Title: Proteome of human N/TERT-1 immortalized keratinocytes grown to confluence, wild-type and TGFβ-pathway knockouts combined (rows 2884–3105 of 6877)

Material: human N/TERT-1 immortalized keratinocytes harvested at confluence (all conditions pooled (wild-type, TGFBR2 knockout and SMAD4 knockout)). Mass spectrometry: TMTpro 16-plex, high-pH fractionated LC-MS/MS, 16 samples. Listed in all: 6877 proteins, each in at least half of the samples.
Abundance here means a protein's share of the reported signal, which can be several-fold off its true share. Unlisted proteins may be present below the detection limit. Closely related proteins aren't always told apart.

Carbonic anhydrase 12 (CA12) [O43570]: 39 ppm; Retinal dehydrogenase 2 (ALDH1A2) [O94788]: 39 ppm; Estradiol 17-beta-dehydrogenase 11 (HSD17B11) [Q8NBQ5]: 39 ppm; Tudor and KH domain-containing protein (TDRKH) [Q9Y2W6]: 39 ppm; Transmembrane emp24 domain-containing protein 1 (TMED1) [Q13445]: 39 ppm; Polypyrimidine tract-binding protein 3 (PTBP3) [O95758]: 38 ppm; Lathosterol oxidase (SC5D) [O75845]: 38 ppm; Keratin, type II cytoskeletal 78 (KRT78) [Q8N1N4]: 38 ppm; [Pyruvate dehydrogenase (acetyl-transferring)] kinase isozyme 3, mitochondrial (PDK3) [Q15120]: 38 ppm; Leucine-rich repeat and WD repeat-containing protein 1 (LRWD1) [Q9UFC0]: 38 ppm; SR-related and CTD-associated factor 8 (SCAF8) [Q9UPN6]: 38 ppm; 2-oxoisovalerate dehydrogenase subunit beta, mitochondrial (BCKDHB) [P21953]: 38 ppm; Inositol 1,4,5-trisphosphate receptor-interacting protein (ITPRIP) [Q8IWB1]: 38 ppm; Phospholipase D2 (PLD2) [O14939]: 38 ppm; ATP-dependent RNA helicase DDX3Y (DDX3Y) [O15523]: 38 ppm; Kinesin-like protein KIF2A (KIF2A) [O00139]: 38 ppm; Non-structural maintenance of chromosomes element 3 homolog (NSMCE3) [Q96MG7]: 38 ppm; PIN2/TERF1-interacting telomerase inhibitor 1 (PINX1) [Q96BK5]: 38 ppm; Leukotriene A-4 hydrolase (LTA4H) [P09960]: 38 ppm; Serine/threonine-protein kinase 3 (STK3) [Q13188]: 38 ppm.
Peroxisomal biogenesis factor 19 (PEX19) [P40855]: 38 ppm; Sphingosine-1-phosphate phosphatase 1 (SGPP1) [Q9BX95]: 38 ppm; E3 ubiquitin-protein ligase TRIM22 (TRIM22) [Q8IYM9]: 38 ppm; Mannosyl-oligosaccharide 1,2-alpha-mannosidase IA (MAN1A1) [P33908]: 38 ppm; Ubiquitin-associated domain-containing protein 2 (UBAC2) [Q8NBM4]: 38 ppm; Pleckstrin-2 (PLEK2) [Q9NYT0]: 38 ppm; Vacuolar protein sorting-associated protein 29 (VPS29) [Q9UBQ0]: 38 ppm; Glycylpeptide N-tetradecanoyltransferase 1 (NMT1) [P30419]: 38 ppm; Peptidyl-tRNA hydrolase (PTRH1) [Q86Y79]: 38 ppm; Protein FRG1 (FRG1) [Q14331]: 38 ppm; Alpha-N-acetylgalactosaminidase (NAGA) [P17050]: 38 ppm; BUD13 homolog (BUD13) [Q9BRD0]: 38 ppm; NADH dehydrogenase [ubiquinone] 1 alpha subcomplex assembly factor 3 (NDUFAF3) [Q9BU61]: 38 ppm; Superoxide dismutase [Cu-Zn] (SOD1) [P00441]: 37 ppm; Stathmin (STMN1) [P16949]: 37 ppm; Elongation factor 1-alpha 2 (EEF1A2) [Q05639]: 37 ppm; La-related protein 4 (LARP4) [Q71RC2]: 37 ppm; Cadherin EGF LAG seven-pass G-type receptor 2 (CELSR2) [Q9HCU4]: 37 ppm; Large ribosomal subunit protein bL34m (MRPL34) [Q9BQ48]: 37 ppm; Follistatin-related protein 1 (FSTL1) [Q12841]: 37 ppm.
Negative elongation factor C/D (NELFCD) [Q8IXH7]: 37 ppm; TOX high mobility group box family member 4 (TOX4) [O94842]: 37 ppm; Armadillo repeat-containing protein 1 (ARMC1) [Q9NVT9]: 37 ppm; SPRY domain-containing protein 7 (SPRYD7) [Q5W111]: 37 ppm; Vitamin K epoxide reductase complex subunit 1 (VKORC1) [Q9BQB6]: 37 ppm; Exonuclease 3'-5' domain-containing protein 2 (EXD2) [Q9NVH0]: 37 ppm; Metalloreductase STEAP3 (STEAP3) [Q658P3]: 37 ppm; Cell adhesion molecule 1 (CADM1) [Q9BY67]: 37 ppm; Small ribosomal subunit protein uS12m (MRPS12) [O15235]: 37 ppm; Ras-responsive element-binding protein 1 (RREB1) [Q92766]: 37 ppm; Exosome complex component RRP41 (EXOSC4) [Q9NPD3]: 37 ppm; Coiled-coil domain-containing protein 6 (CCDC6) [Q16204]: 37 ppm; Mitochondrial ribosome-associated GTPase 1 (MTG1) [Q9BT17]: 37 ppm; Ras-related protein Rab-6D (RAB6D) [Q53S08]: 37 ppm; Nucleoporin Nup43 (NUP43) [Q8NFH3]: 37 ppm; CYFIP-related Rac1 interactor B (CYRIB) [Q9NUQ9]: 37 ppm; Polypeptide N-acetylgalactosaminyltransferase 4 (GALNT4) [Q8N4A0]: 37 ppm; FAD synthase (FLAD1) [Q8NFF5]: 37 ppm; Acyl-coenzyme A thioesterase MBLAC2 (MBLAC2) [Q68D91]: 37 ppm; Hippocalcin-like protein 1 (HPCAL1) [P37235]: 37 ppm.
Multifunctional protein CAD (CAD) [P27708]: 37 ppm; Branched-chain alpha-ketoacid dehydrogenase kinase (BCKDK) [O14874]: 37 ppm; Plasma alpha-L-fucosidase (FUCA2) [Q9BTY2]: 37 ppm; Transmembrane and coiled-coil domain protein 3 (TMCC3) [Q9ULS5]: 37 ppm; Nitric oxide-associated protein 1 (NOA1) [Q8NC60]: 37 ppm; Probable ATP-dependent RNA helicase DDX49 (DDX49) [Q9Y6V7]: 37 ppm; Transmembrane protein 65 (TMEM65) [Q6PI78]: 37 ppm; Transmembrane protein 106B (TMEM106B) [Q9NUM4]: 36 ppm; Alanine--tRNA ligase, cytoplasmic (AARS1) [P49588]: 36 ppm; Zinc finger protein 800 (ZNF800) [Q2TB10]: 36 ppm; Ubiquitin carboxyl-terminal hydrolase 5 (USP5) [P45974]: 36 ppm; COP9 signalosome complex subunit 1 (GPS1) [Q13098]: 36 ppm; Endoplasmic reticulum membrane protein complex subunit 7 (EMC7) [Q9NPA0]: 36 ppm; E3 ubiquitin-protein ligase RING1 (RING1) [Q06587]: 36 ppm; E3 ubiquitin-protein ligase ZNF598 (ZNF598) [Q86UK7]: 36 ppm; Uncharacterized protein KIAA2013 (KIAA2013) [Q8IYS2]: 36 ppm; Beta-1,4-galactosyltransferase 4 (B4GALT4) [O60513]: 36 ppm; Carbonyl reductase [NADPH] 1 (CBR1) [P16152]: 36 ppm; Zinc finger CCCH domain-containing protein 4 (ZC3H4) [Q9UPT8]: 36 ppm; Metalloendopeptidase OMA1, mitochondrial (OMA1) [Q96E52]: 36 ppm.
Ceramide synthase 6 (CERS6) [Q6ZMG9]: 36 ppm; Drebrin-like protein (DBNL) [Q9UJU6]: 36 ppm; Zinc finger C3H1 domain-containing protein (ZFC3H1) [O60293]: 36 ppm; Elongin-C (ELOC) [Q15369]: 36 ppm; Nucleosome assembly protein 1-like 1 (NAP1L1) [P55209]: 36 ppm; Elafin (PI3) [P19957]: 36 ppm; 2',5'-phosphodiesterase 12 (PDE12) [Q6L8Q7]: 36 ppm; Inositol polyphosphate 5-phosphatase K (INPP5K) [Q9BT40]: 36 ppm; Tetratricopeptide repeat protein 13 (TTC13) [Q8NBP0]: 36 ppm; TraB domain-containing protein (TRABD) [Q9H4I3]: 36 ppm; Trafficking protein particle complex subunit 3 (TRAPPC3) [O43617]: 36 ppm; Transaldolase (TALDO1) [P37837]: 36 ppm; Very long chain fatty acid elongase 5 (ELOVL5) [Q9NYP7]: 36 ppm; Serine incorporator 3 (SERINC3) [Q13530]: 36 ppm; Ras-related protein Rab-4A (RAB4A) [P20338]: 36 ppm; Synaptobrevin homolog YKT6 (YKT6) [O15498]: 36 ppm; Protein TASOR 2 (TASOR2) [Q5VWN6]: 36 ppm; Nuclear factor 1 C-type (NFIC) [P08651]: 36 ppm; 40S small subunit processome assembly factor 1 (FSAF1) [Q8NDD1]: 36 ppm; N-sulphoglucosamine sulphohydrolase (SGSH) [P51688]: 36 ppm.
Acyl-CoA dehydrogenase family member 10 (ACAD10) [Q6JQN1]: 36 ppm; Atypical kinase COQ8B, mitochondrial (COQ8B) [Q96D53]: 35 ppm; Protein kinase C iota type (PRKCI) [P41743]: 35 ppm; BET1-like protein (BET1L) [Q9NYM9]: 35 ppm; Solute carrier family 12 member 9 (SLC12A9) [Q9BXP2]: 35 ppm; Reticulophagy regulator 3 (RETREG3) [Q86VR2]: 35 ppm; Cell division cycle protein 27 homolog (CDC27) [P30260]: 35 ppm; G-patch domain and KOW motifs-containing protein (GPKOW) [Q92917]: 35 ppm; Sodium-coupled neutral amino acid symporter 2 (SLC38A2) [Q96QD8]: 35 ppm; Spliceosome-associated protein CWC27 homolog (CWC27) [Q6UX04]: 35 ppm; Cytochrome c oxidase copper chaperone (COX17) [Q14061]: 35 ppm; General transcription factor IIH subunit 2 (GTF2H2) [Q13888]: 35 ppm; Phospholipid-transporting ATPase IC (ATP8B1) [O43520]: 35 ppm; Vacuolar protein sorting-associated protein 16 homolog (VPS16) [Q9H269]: 35 ppm; Coxsackievirus and adenovirus receptor (CXADR) [P78310]: 35 ppm; Regulation of nuclear pre-mRNA domain-containing protein 1A (RPRD1A) [Q96P16]: 35 ppm; Ankyrin repeat domain-containing protein 17 (ANKRD17) [O75179]: 35 ppm; GPI ethanolamine phosphate transferase 3, catalytic subunit (PIGO) [Q8TEQ8]: 35 ppm; FERM domain-containing protein 6 (FRMD6) [Q96NE9]: 35 ppm; Histone acetyltransferase KAT7 (KAT7) [O95251]: 35 ppm.
Rab-like protein 3 (RABL3) [Q5HYI8]: 35 ppm; Zinc finger C3HC-type protein 1 (ZC3HC1) [Q86WB0]: 35 ppm; Toll-interacting protein (TOLLIP) [Q9H0E2]: 35 ppm; COP9 signalosome complex subunit 6 (COPS6) [Q7L5N1]: 35 ppm; Uridine 5'-monophosphate synthase (UMPS) [P11172]: 35 ppm; RNA-binding motif, single-stranded-interacting protein 2 (RBMS2) [Q15434]: 35 ppm; Scaffold protein ILK (ILK) [Q13418]: 35 ppm; Vacuolar ATPase assembly protein VMA12 (VMA12) [Q8N511]: 35 ppm; Syntaxin-17 (STX17) [P56962]: 35 ppm; NADH dehydrogenase [ubiquinone] 1 beta subcomplex subunit 1 (NDUFB1) [O75438]: 35 ppm; Cystatin-C (CST3) [P01034]: 35 ppm; Programmed cell death protein 10 (PDCD10) [Q9BUL8]: 35 ppm; Histone-lysine N-methyltransferase NSD3 (NSD3) [Q9BZ95]: 35 ppm; Activator of basal transcription 1 (ABT1) [Q9ULW3]: 35 ppm; ATP-binding cassette sub-family C member 4 (ABCC4) [O15439]: 35 ppm; (3R)-3-hydroxyacyl-CoA dehydrogenase (HSD17B8) [Q92506]: 35 ppm; Mitochondrial import inner membrane translocase subunit Tim29 (TIMM29) [Q9BSF4]: 35 ppm; Presenilin-associated rhomboid-like protein, mitochondrial (PARL) [Q9H300]: 35 ppm; Small ribosomal subunit protein mS37 (CHCHD1) [Q96BP2]: 35 ppm; SEC23-interacting protein (SEC23IP) [Q9Y6Y8]: 35 ppm.
Ras-related GTP-binding protein C (RRAGC) [Q9HB90]: 35 ppm; Bromodomain-containing protein 8 (BRD8) [Q9H0E9]: 35 ppm; Beta-1,4-galactosyltransferase 7 (B4GALT7) [Q9UBV7]: 34 ppm; YTH domain-containing family protein 2 (YTHDF2) [Q9Y5A9]: 34 ppm; Heat shock 70 kDa protein 13 (HSPA13) [P48723]: 34 ppm; Matrix-remodeling-associated protein 7 (MXRA7) [P84157]: 34 ppm; RNA-binding protein 7 (RBM7) [Q9Y580]: 34 ppm; Stonin-2 (STON2) [Q8WXE9]: 34 ppm; Calcium-binding and coiled-coil domain-containing protein 2 (CALCOCO2) [Q13137]: 34 ppm; eIF5-mimic protein 1 (BZW2) [Q9Y6E2]: 34 ppm; 1-phosphatidylinositol 4,5-bisphosphate phosphodiesterase eta-1 (PLCH1) [Q4KWH8]: 34 ppm; Evolutionarily conserved signaling intermediate in Toll pathway, mitochondrial (ECSIT) [Q9BQ95]: 34 ppm; Polycystin-2 (PKD2) [Q13563]: 34 ppm; AT-rich interactive domain-containing protein 4B (ARID4B) [Q4LE39]: 34 ppm; Serine/threonine-protein kinase 26 (STK26) [Q9P289]: 34 ppm; NADH dehydrogenase [ubiquinone] 1 beta subcomplex subunit 7 (NDUFB7) [P17568]: 34 ppm; Importin subunit alpha-1 (KPNA2) [P52292]: 34 ppm; Mitochondrial 10-formyltetrahydrofolate dehydrogenase (ALDH1L2) [Q3SY69]: 34 ppm; DNA mismatch repair protein Msh6 (MSH6) [P52701]: 34 ppm; Proton-coupled zinc antiporter SLC30A9, mitochondrial (SLC30A9) [Q6PML9]: 34 ppm.
Plakophilin-4 (PKP4) [Q99569]: 34 ppm; BAG family molecular chaperone regulator 3 (BAG3) [O95817]: 34 ppm; Sideroflexin-2 (SFXN2) [Q96NB2]: 34 ppm; Protein SGT1 homolog (SUGT1) [Q9Y2Z0]: 34 ppm; Acyl-coenzyme A thioesterase THEM4 (THEM4) [Q5T1C6]: 34 ppm; E3 ubiquitin-protein ligase RNF13 (RNF13) [O43567]: 34 ppm; Methionine-R-sulfoxide reductase B2, mitochondrial (MSRB2) [Q9Y3D2]: 34 ppm; Large ribosomal subunit protein bL32m (MRPL32) [Q9BYC8]: 34 ppm; DNA mismatch repair protein Msh2 (MSH2) [P43246]: 34 ppm; Target of Myb1 membrane trafficking protein (TOM1) [O60784]: 34 ppm; Probable ATP-dependent RNA helicase DDX20 (DDX20) [Q9UHI6]: 34 ppm; NADH dehydrogenase [ubiquinone] 1 alpha subcomplex subunit 3 (NDUFA3) [O95167]: 34 ppm; Chondroitin sulfate synthase 2 (CHPF) [Q8IZ52]: 34 ppm; Signal transducing adapter molecule 2 (STAM2) [O75886]: 34 ppm; Solute carrier family 2, facilitated glucose transporter member 3 (SLC2A3) [P11169]: 34 ppm; Mitogen-activated protein kinase kinase kinase kinase 4 (MAP4K4) [O95819]: 34 ppm; Intermembrane lipid transfer protein VPS13C (VPS13C) [Q709C8]: 33 ppm; Sorting nexin-3 (SNX3) [O60493]: 33 ppm; Protein LLP homolog (LLPH) [Q9BRT6]: 33 ppm; Myelin basic protein (MBP) [P02686]: 33 ppm.
Mitochondrial fission regulator 1 (MTFR1) [Q15390]: 33 ppm; RUN and FYVE domain-containing protein 2 (RUFY2) [Q8WXA3]: 33 ppm; Sideroflexin-4 (SFXN4) [Q6P4A7]: 33 ppm; c-Myc-binding protein (MYCBP) [Q99417]: 33 ppm; Eukaryotic translation elongation factor 1 epsilon-1 (EEF1E1) [O43324]: 33 ppm; Phosphatidate cytidylyltransferase, mitochondrial (TAMM41) [Q96BW9]: 33 ppm; AP-2 complex subunit sigma (AP2S1) [P53680]: 33 ppm; Chromatin assembly factor 1 subunit B (CHAF1B) [Q13112]: 33 ppm; Aldo-keto reductase family 1 member B1 (AKR1B1) [P15121]: 33 ppm; Integrator complex subunit 5 (INTS5) [Q6P9B9]: 33 ppm; Ubiquitin-conjugating enzyme E2 variant 1 (UBE2V1) [Q13404]: 33 ppm; Plasma membrane ascorbate-dependent reductase CYBRD1 (CYBRD1) [Q53TN4]: 33 ppm; Acidic fibroblast growth factor intracellular-binding protein (FIBP) [O43427]: 33 ppm; Anthrax toxin receptor 2 (ANTXR2) [P58335]: 33 ppm; Multiple coagulation factor deficiency protein 2 (MCFD2) [Q8NI22]: 33 ppm; 1-phosphatidylinositol 4,5-bisphosphate phosphodiesterase delta-3 (PLCD3) [Q8N3E9]: 33 ppm; WD repeat-containing protein 74 (WDR74) [Q6RFH5]: 33 ppm; Chromobox protein homolog 8 (CBX8) [Q9HC52]: 33 ppm; Succinate dehydrogenase [ubiquinone] cytochrome b small subunit, mitochondrial (SDHD) [O14521]: 33 ppm; Serine protease 23 (PRSS23) [O95084]: 33 ppm.
Signal transducer and activator of transcription 3 (STAT3) [P40763]: 33 ppm; Interferon-stimulated 20 kDa exonuclease-like 2 (ISG20L2) [Q9H9L3]: 33 ppm; Replication protein A 70 kDa DNA-binding subunit (RPA1) [P27694]: 33 ppm; LYR motif-containing protein 4 (LYRM4) [Q9HD34]: 33 ppm; Neprilysin (MME) [P08473]: 33 ppm; Glycine dehydrogenase (decarboxylating), mitochondrial (GLDC) [P23378]: 33 ppm; IST1 homolog (IST1) [P53990]: 33 ppm; LLGL scribble cell polarity complex component 2 (LLGL2) [Q6P1M3]: 33 ppm; Proteasome adapter and scaffold protein ECM29 (ECPAS) [Q5VYK3]: 33 ppm; Adenine phosphoribosyltransferase (APRT) [P07741]: 33 ppm; Proteasome activator complex subunit 4 (PSME4) [Q14997]: 33 ppm; SAP30-binding protein (SAP30BP) [Q9UHR5]: 33 ppm; Tripartite motif-containing protein 14 (TRIM14) [Q14142]: 33 ppm; Unconventional myosin-XIX (MYO19) [Q96H55]: 33 ppm; Complex III assembly factor LYRM7 (LYRM7) [Q5U5X0]: 33 ppm; DNA polymerase delta catalytic subunit (POLD1) [P28340]: 33 ppm; Cytochrome c oxidase subunit 7A2-like, mitochondrial (COX7A2L) [O14548]: 33 ppm; NADH-ubiquinone oxidoreductase chain 5 (MT-ND5) [P03915]: 33 ppm; UL16-binding protein 2 (ULBP2) [Q9BZM5]: 33 ppm; Na(+)/H(+) exchange regulatory cofactor NHE-RF2 (NHERF2) [Q15599]: 33 ppm.
Vacuolar protein sorting-associated protein 33A (VPS33A) [Q96AX1]: 32 ppm; ATP-dependent 6-phosphofructokinase, liver type (PFKL) [P17858]: 32 ppm.